== NCU04779, 60S ribosomal protein L8, Neurospora crassa ==

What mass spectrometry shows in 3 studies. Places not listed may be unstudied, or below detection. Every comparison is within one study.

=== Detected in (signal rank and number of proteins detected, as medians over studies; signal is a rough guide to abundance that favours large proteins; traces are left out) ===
* cultured cells: rank 52 of 3200 (2 studies, 40 to 65)
* mycelium: rank 120 of 3600 (1 study)
* conidia: rank 240 of 3600 (1 study)